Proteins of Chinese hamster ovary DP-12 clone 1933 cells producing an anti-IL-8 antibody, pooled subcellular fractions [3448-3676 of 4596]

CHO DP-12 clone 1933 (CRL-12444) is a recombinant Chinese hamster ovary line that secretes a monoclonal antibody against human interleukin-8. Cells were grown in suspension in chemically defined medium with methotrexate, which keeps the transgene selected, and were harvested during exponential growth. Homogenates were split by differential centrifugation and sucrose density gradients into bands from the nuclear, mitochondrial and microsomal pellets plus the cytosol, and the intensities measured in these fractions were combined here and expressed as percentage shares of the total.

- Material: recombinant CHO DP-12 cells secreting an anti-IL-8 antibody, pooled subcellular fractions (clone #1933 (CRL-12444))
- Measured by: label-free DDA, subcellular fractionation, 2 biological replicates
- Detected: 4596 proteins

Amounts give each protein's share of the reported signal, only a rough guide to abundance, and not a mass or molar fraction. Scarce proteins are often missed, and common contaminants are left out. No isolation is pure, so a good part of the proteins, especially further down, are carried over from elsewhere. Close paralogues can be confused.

| Rank | Symbol | Protein | Share (ppm) |
| --- | --- | --- | --- |
| 3448 | I79_021192 | Density-regulated protein | 5 |
| 3449 | I79_001128 | Structural maintenance of chromosomes protein 2 | 5 |
| 3450 | I79_001378 | Pleckstrin-likey domain-containing family G member 6 | 5 |
| 3451 | I79_023013 | EH domain-binding protein 1-like protein 1 | 5 |
| 3452 | I79_011810 | Bromodomain-containing protein 4 | 5 |
| 3453 | H671_3g11180 | Cytochrome c oxidase biogeneis protein Cmc1-like containing protein | 5 |
| 3454 | I79_010042 | RNA-binding protein 27 | 5 |
| 3455 | I79_010882 | Vacuolar-sorting protein SNF8 | 5 |
| 3456 | I79_008009 | Disintegrin and metalloproteinase domain-containing protein 15 | 4.9 |
| 3457 | I79_024299 | Frataxin, mitochondrial | 4.9 |
| 3458 | I79_023845 | 39S ribosomal protein L49, mitochondrial | 4.9 |
| 3459 | I79_011459 | Centrin-3 | 4.9 |
| 3460 | I79_001733 | Mitogen-activated protein kinase | 4.9 |
| 3461 | I79_015920 | Beta-ureidopropionase | 4.9 |
| 3462 | I79_023892 | TBC1 domain family member 1 | 4.9 |
| 3463 | I79_012967 | YTH domain family protein 3 | 4.9 |
| 3464 | I79_018695 | COP9 signalosome complex subunit 6 | 4.9 |
| 3465 | H671_1g3580 | Conserved oligomeric Golgi complex subunit 6 | 4.9 |
| 3466 | H671_1g1175 | Activating signal cointegrator 1 complex subunit 2 | 4.9 |
| 3467 | I79_014152 | Ribonuclease H2 subunit B | 4.9 |
| 3468 | I79_014079 | Uncharacterized protein C18orf8-like | 4.9 |
| 3469 | I79_011097 | Transmembrane protein 129 | 4.9 |
| 3470 | I79_008661 | Activator of basal transcription 1 | 4.9 |
| 3471 | I79_000996 | Tetratricopeptide repeat protein 4 | 4.9 |
| 3472 | I79_001863 | Small integral membrane protein 26 | 4.9 |
| 3473 | I79_016311 | PRKC apoptosis WT1 regulator protein | 4.9 |
| 3474 | I79_000079 | Non-specific serine/threonine protein kinase | 4.8 |
| 3475 | I79_023944 | Protein zer-1-like | 4.8 |
| 3476 | I79_019877 | Alpha-tectorin | 4.8 |
| 3477 | I79_019244 | WD repeat-containing protein 46 | 4.8 |
| 3478 | I79_018977 | Motile sperm domain-containing protein 3 | 4.8 |
| 3479 | I79_024086 | COBW domain-containing protein 1 | 4.8 |
| 3480 | OSGEP | Probable tRNA N6-adenosine threonylcarbamoyltransferase | 4.8 |
| 3481 | I79_004005 | Heparan-alpha-glucosaminide N-acetyltransferase | 4.8 |
| 3482 | I79_009208 | AT-rich interactive domain-containing protein 3A | 4.8 |
| 3483 | I79_018607 | Protein FAM26D | 4.8 |
| 3484 | I79_009348 | CMP-N-acetylneuraminate-beta-galactosamide-alpha-2, 3-sialyltransferase | 4.8 |
| 3485 | I79_003071 | Serine/threonine-protein kinase PRP4-like | 4.8 |
| 3486 | I79_007716 | Leucine-rich repeat-containing protein 40 | 4.8 |
| 3487 | I79_004097 | VIP36-like protein | 4.8 |
| 3488 | I79_000085 | 3(2),5-bisphosphate nucleotidase 1 | 4.8 |
| 3489 | I79_020057 | AP-1 complex subunit sigma-2 | 4.8 |
| 3490 | I79_011629 | General transcription factor II-I | 4.8 |
| 3491 | I79_010091 | Phosphate transporter | 4.8 |
| 3492 | I79_023129 | COP9 signalosome complex subunit 7b | 4.7 |
| 3493 | I79_003824 | Nucleolar and spindle-associated protein 1 | 4.7 |
| 3494 | H671_3g8823 | Beta-1,4-galactosyltransferase 7 | 4.7 |
| 3495 | I79_010094 | DNA polymerase beta | 4.7 |
| 3496 | H671_3g8845 | Abhydrolase domain-containing protein | 4.7 |
| 3497 | I79_010757 | Delta(3,5)-Delta(2,4)-dienoyl-CoA isomerase, mitochondrial | 4.7 |
| 3498 | H671_1g3521 | Eukaryotic translation initiation factor 4E-binding protein 1 | 4.7 |
| 3499 | I79_006544 | UPF0124 protein C13orf31-like | 4.7 |
| 3500 | I79_018801 | Dedicator of cytokinesis protein 1 | 4.7 |
| 3501 | I79_011496 | Activating transcription factor 7-interacting protein 1 | 4.7 |
| 3502 | I79_014195 | RNA methyltransferase-like protein 1 | 4.7 |
| 3503 | COQ5 | 2-methoxy-6-polyprenyl-1,4-benzoquinol methylase, mitochondrial | 4.7 |
| 3504 | I79_007154 | Influenza virus NS1A-binding protein-like | 4.7 |
| 3505 | I79_021771 | NHL repeat-containing protein 2 | 4.7 |
| 3506 | I79_006104 | Proteasome inhibitor PI31 subunit | 4.7 |
| 3507 | H671_xg20085 | Eukaryotic peptide chain release factor GTP-binding subunit ERF3B | 4.6 |
| 3508 | I79_016481 | Serine/threonine-protein kinase PAK 3 | 4.6 |
| 3509 | I79_009772 | Retinol dehydrogenase 14 | 4.6 |
| 3510 | I79_015809 | 3-hydroxy-3-methylglutaryl-coenzyme A reductase | 4.6 |
| 3511 | H671_5g15030 | Putative UPF0449 protein C19orf25 like protein | 4.6 |
| 3512 | I79_011265 | cAMP-dependent protein kinase type II-alpha regulatory subunit | 4.6 |
| 3513 | I79_013390 | Dolichyl-diphosphooligosaccharide--protein glycosyltransferase subunit DAD1 | 4.6 |
| 3514 | I79_002172 | Coiled-coil-helix-coiled-coil-helix domain-containing protein 1 | 4.6 |
| 3515 | I79_018108 | Tubulin-specific chaperone E | 4.6 |
| 3516 | I79_003021 | T-complex protein 11-like protein 1 | 4.6 |
| 3517 | I79_004652 | Sulfatase-modifying factor 1 | 4.5 |
| 3518 | I79_016113 | Isochorismatase domain-containing protein 2B, mitochondrial | 4.5 |
| 3519 | H671_2g5683 | Peptidylprolyl isomerase domain and WD repeat-containing protein 1 | 4.5 |
| 3520 | I79_020494 | Nicotinamide-nucleotide adenylyltransferase | 4.5 |
| 3521 | I79_022151 | Angio-associated migratory cell protein | 4.5 |
| 3522 | I79_002885 | MAP kinase-activating death domain protein | 4.5 |
| 3523 | I79_003602 | Snurportin-1 | 4.5 |
| 3524 | I79_017372 | Fibronectin | 4.5 |
| 3525 | I79_007940 | Nucleoside diphosphate kinase | 4.5 |
| 3526 | I79_022094 | Exosome component 10 | 4.5 |
| 3527 | I79_020801 | Molybdenum cofactor biosynthesis protein 1 | 4.5 |
| 3528 | I79_010531 | Zinc finger RNA-binding protein | 4.4 |
| 3529 | I79_001427 | Putative ribosome biogenesis protein NEP1 | 4.4 |
| 3530 | I79_009673 | WD repeat-containing protein 68 | 4.4 |
| 3531 | I79_000686 | Ubiquitin-conjugating enzyme E2 J1 | 4.4 |
| 3532 | I79_005718 | Cell division cycle 2-related protein kinase 7 | 4.4 |
| 3533 | I79_004818 | Protein phosphatase 1 regulatory subunit 12B | 4.4 |
| 3534 | I79_006629 | Semaphorin-3B | 4.4 |
| 3535 | I79_012603 | Receptor-interacting serine/threonine-protein kinase 2 | 4.4 |
| 3536 | I79_007179 | Neurochondrin | 4.4 |
| 3537 | I79_018470 | UPF0510 protein INM02 | 4.4 |
| 3538 | I79_001651 | Sn1-specific diacylglycerol lipase beta | 4.4 |
| 3539 | I79_017404 | Protein RER1 | 4.4 |
| 3540 | I79_023779 | Putative glutamyl-tRNA synthetase, mitochondrial | 4.4 |
| 3541 | I79_006851 | Cilia- and flagella-associated protein 410 | 4.4 |
| 3542 | I79_025138 | Nucleolar protein 9 | 4.4 |
| 3543 | I79_021260 | G-protein-signaling modulator 2 | 4.4 |
| 3544 | I79_006779 | Myotubularin-related protein 6 | 4.4 |
| 3545 | I79_010641 | GRIP and coiled-coil domain-containing protein 2 | 4.4 |
| 3546 | I79_016856 | DNA excision repair protein ERCC-6-like | 4.4 |
| 3547 | I79_003493 | Transient receptor potential cation channel subfamily M member 7 | 4.3 |
| 3548 | I79_001432 | Complement C1r-A subcomponent | 4.3 |
| 3549 | H671_7g18590 | UDP-GlcNAc:betaGal beta-1,3-N-acetylglucosaminyltransferase-like protein 1 | 4.3 |
| 3550 | I79_003241 | PEST proteolytic signal-containing nuclear protein | 4.3 |
| 3551 | I79_006194 | Regulator of nonsense transcripts 3B | 4.3 |
| 3552 | I79_003756 | Microfibrillar-associated protein 1 | 4.3 |
| 3553 | I79_014333 | Tripartite motif-containing protein 47 | 4.3 |
| 3554 | I79_009283 | C2 domain-containing protein 2 | 4.3 |
| 3555 | I79_021116 | Ribosome-recycling factor, mitochondrial | 4.3 |
| 3556 | I79_018270 | TP53RK-binding protein | 4.3 |
| 3557 | I79_011728 | Contactin-associated protein 1 | 4.3 |
| 3558 | I79_001862 | D-tyrosyl-tRNA(Tyr) deacylase | 4.3 |
| 3559 | I79_006680 | Palmitoyltransferase | 4.3 |
| 3560 | I79_025282 | Bifunctional 3-phosphoadenosine 5-phosphosulfate synthetase 1 | 4.3 |
| 3561 | I79_012071 | UDP-glucose 4-epimerase | 4.3 |
| 3562 | MRI1 | Methylthioribose-1-phosphate isomerase | 4.3 |
| 3563 | I79_014765 | Methionyl-tRNA formyltransferase, mitochondrial | 4.3 |
| 3564 | I79_022051 | Protein YIPF | 4.3 |
| 3565 | I79_001571 | Thyroid adenoma-associated protein | 4.3 |
| 3566 | I79_021469 | Bromodomain and WD repeat-containing protein 2 | 4.3 |
| 3567 | I79_019635 | Ubiquitin-protein ligase E3A | 4.2 |
| 3568 | I79_017859 | A-kinase anchor protein 13 | 4.2 |
| 3569 | I79_008280 | Protein kinase C alpha type | 4.2 |
| 3570 | I79_011508 | Tyrosine-protein phosphatase non-receptor type 12 | 4.2 |
| 3571 | I79_019202 | Leucine-rich repeat protein SHOC-2 | 4.2 |
| 3572 | I79_011288 | SWI/SNF complex subunit SMARCC1 | 4.2 |
| 3573 | I79_002346 | ER membrane protein complex subunit 3 | 4.2 |
| 3574 | I79_008968 | Putative transcription factor PML | 4.2 |
| 3575 | I79_019253 | DNA-directed RNA polymerase II subunit RPB4 | 4.2 |
| 3576 | I79_004054 | Exonuclease 3-5 domain-containing protein 2 | 4.2 |
| 3577 | I79_007785 | Zinc finger CCCH domain-containing protein 14 | 4.2 |
| 3578 | I79_009913 | ATP-dependent DNA helicase Q1 | 4.2 |
| 3579 | I79_025752 | Endoplasmic reticulum-Golgi intermediate compartment protein 2 | 4.2 |
| 3580 | I79_010293 | Putative E3 ubiquitin-protein ligase MYCBP2 | 4.2 |
| 3581 | I79_000706 | CDKN2A-interacting protein | 4.1 |
| 3582 | I79_005725 | Receptor protein-tyrosine kinase | 4.1 |
| 3583 | I79_000969 | Conserved oligomeric Golgi complex subunit 1 | 4.1 |
| 3584 | I79_015995 | BCL2/adenovirus E1B 19 kDa protein-interacting protein 3-like | 4.1 |
| 3585 | H671_3g9965 | Ribonuclease | 4.1 |
| 3586 | I79_002365 | Regulatory-associated protein of mTOR | 4.1 |
| 3587 | I79_001515 | Tumor necrosis factor receptor superfamily member 10B | 4.1 |
| 3588 | I79_025709 | Calcium-binding and coiled-coil domain-containing protein 1 | 4.1 |
| 3589 | I79_024709 | Kynurenine--oxoglutarate transaminase 3 | 4.1 |
| 3590 | I79_008842 | Protein CREG1 | 4.1 |
| 3591 | I79_005096 | RNA polymerase II elongation factor ELL | 4.1 |
| 3592 | Parp14 | Poly [ADP-ribose] polymerase | 4.1 |
| 3593 | I79_021947 | Transmembrane protein 132A | 4.1 |
| 3594 | H671_7g18553 | Membrane-associated tyrosine-and threonine-specific cdc2-inhibitory kinase | 4.1 |
| 3595 | I79_019411 | Histone-lysine N-methyltransferase SETD1A | 4.1 |
| 3596 | H671_3g11288 | Tumor necrosis factor receptor type 1-associated DEATH domain protein | 4.1 |
| 3597 | I79_017758 | Lipase maturation factor | 4.1 |
| 3598 | I79_004381 | Mannosyltransferase | 4 |
| 3599 | I79_003023 | Cleavage stimulation factor 77 kDa subunit | 4 |
| 3600 | H671_3g10408 | N-alpha-acetyltransferase 35, NatC auxiliary subunit | 4 |
| 3601 | I79_011950 | Ribosome production factor 1 | 4 |
| 3602 | I79_011893 | Spermatogenesis-associated protein 5-like protein 1 | 4 |
| 3603 | I79_018902 | Arrestin domain-containing protein 1 | 4 |
| 3604 | I79_023263 | Alpha-globin transcription factor CP2 | 4 |
| 3605 | I79_013420 | Embryonal Fyn-associated substrate | 4 |
| 3606 | I79_003329 | Cell division cycle protein 16-like | 4 |
| 3607 | I79_000406 | Glypican-6 | 4 |
| 3608 | I79_001184 | Putative RNA-binding protein 16 | 4 |
| 3609 | I79_009598 | Ras GTPase-activating-like protein IQGAP3 | 4 |
| 3610 | I79_004248 | Putative E3 ubiquitin-protein ligase KIAA0614 | 4 |
| 3611 | I79_001716 | Lethal(2) giant larvae protein-like 1 | 4 |
| 3612 | I79_015932 | Glutathione S-transferase theta-2 | 4 |
| 3613 | I79_002511 | NEDD9-interacting protein with calponin-likey and LIM domains | 4 |
| 3614 | I79_002493 | Translocation protein SEC63-like | 4 |
| 3615 | I79_000407 | Glypican-6 | 3.9 |
| 3616 | I79_007849 | Cleavage stimulation factor 50 kDa subunit | 3.9 |
| 3617 | I79_019400 | Ras-related protein Rab-32 | 3.9 |
| 3618 | H671_3g9662 | Speckle targeted PIP5K1A-regulated poly(A) polymerase-like protein | 3.9 |
| 3619 | I79_024032 | Phosphomannomutase | 3.9 |
| 3620 | I79_018722 | Nicotinate phosphoribosyltransferase | 3.9 |
| 3621 | I79_024656 | Nucleoporin NUP188-like | 3.9 |
| 3622 | I79_022261 | Eukaryotic translation initiation factor 4E type 2 | 3.9 |
| 3623 | I79_005936 | Phospholipase D1 | 3.9 |
| 3624 | I79_021104 | DNA-directed RNA polymerase subunit | 3.9 |
| 3625 | H671_xg20638 | Constitutive coactivator of PPAR-gamma-like protein 2 | 3.9 |
| 3626 | I79_014742 | Protein disulfide-isomerase TMX3 | 3.9 |
| 3627 | I79_013483 | Protein timeless-like | 3.9 |
| 3628 | I79_007353 | Putative E3 ubiquitin-protein ligase HERC4 | 3.9 |
| 3629 | I79_013496 | SOSS complex subunit B1 | 3.9 |
| 3630 | I79_013514 | Matrix metalloproteinase-19 | 3.9 |
| 3631 | I79_009610 | Protein SMG5 | 3.9 |
| 3632 | I79_004252 | TRAF-type zinc finger domain-containing protein 1 | 3.9 |
| 3633 | I79_019581 | Pre-mRNA 3-end-processing factor FIP1 | 3.9 |
| 3634 | I79_002612 | Uncharacterized protein C20orf117 | 3.8 |
| 3635 | I79_022274 | Uncharacterized protein C1orf50-like | 3.8 |
| 3636 | I79_018895 | Patatin-like phospholipase domain-containing protein 7 | 3.8 |
| 3637 | I79_024090 | Transmembrane protein 51 | 3.8 |
| 3638 | I79_011929 | GA-binding protein alpha chain | 3.8 |
| 3639 | I79_007124 | Ubiquitin domain-containing protein 2 | 3.8 |
| 3640 | I79_015820 | Poly(A) RNA polymerase, mitochondrial | 3.8 |
| 3641 | I79_002051 | Protein cappuccino | 3.8 |
| 3642 | I79_009814 | AIG2-like domain-containing protein 1 | 3.8 |
| 3643 | I79_005398 | UPF0195 protein FAM96A | 3.8 |
| 3644 | I79_006904 | Histone deacetylase | 3.8 |
| 3645 | I79_005869 | Queuine tRNA-ribosyltransferase | 3.8 |
| 3646 | I79_015419 | N6-adenosine-methyltransferase 70 kDa subunit | 3.7 |
| 3647 | I79_014547 | Nogo-B receptor | 3.7 |
| 3648 | I79_005016 | Mitochondrial antiviral-signaling protein | 3.7 |
| 3649 | I79_019215 | Two pore calcium channel protein 1 | 3.7 |
| 3650 | I79_007200 | Protein FAM176B | 3.7 |
| 3651 | I79_004160 | Pumilio-like 1 | 3.7 |
| 3652 | I79_016412 | Mitogen-activated protein kinase kinase kinase kinase 5 | 3.7 |
| 3653 | I79_016605 | Mitogen-activated protein kinase | 3.7 |
| 3654 | I79_020668 | Ectonucleotide pyrophosphatase/phosphodiesterase family member 1 | 3.7 |
| 3655 | I79_003327 | Zinc finger protein 828 | 3.7 |
| 3656 | I79_023267 | AN1-type zinc finger protein 6 | 3.7 |
| 3657 | H671_7g18559 | Putative THO complex subunit 6 like protein | 3.7 |
| 3658 | H671_4g12602 | Trafficking protein particle complex subunit 5 | 3.7 |
| 3659 | I79_004985 | X-ray repair cross-complementing protein 5 | 3.7 |
| 3660 | I79_002807 | Rab GTPase-binding effector protein 1 | 3.7 |
| 3661 | I79_000864 | Lipoma-preferred partner | 3.7 |
| 3662 | I79_006684 | Histone deacetylase complex subunit SAP18 | 3.7 |
| 3663 | I79_012954 | Oxysterol-binding protein | 3.7 |
| 3664 | H671_8g19531 | SET and MYND domain-containing protein 5 | 3.7 |
| 3665 | I79_025397 | Uncharacterized protein | 3.7 |
| 3666 | I79_015600 | Centriolin | 3.6 |
| 3667 | I79_019200 | Programmed cell death protein 4 | 3.6 |
| 3668 | I79_007301 | Tripartite motif-containing protein 56 | 3.6 |
| 3669 | I79_024464 | Selenide, water dikinase 2 | 3.6 |
| 3670 | I79_002600 | Protein AAR2 homolog | 3.6 |
| 3671 | I79_016680 | Peptide deformylase | 3.6 |
| 3672 | I79_008228 | Protein GPR108 | 3.6 |
| 3673 | I79_011711 | Signal transducer and activator of transcription 5B | 3.6 |
| 3674 | I79_017868 | Pyruvate dehydrogenase phosphatase regulatory subunit, mitochondrial | 3.6 |
| 3675 | I79_002966 | Uroporphyrinogen decarboxylase | 3.6 |
| 3676 | I79_010765 | 28S ribosomal protein S12, mitochondrial | 3.6 |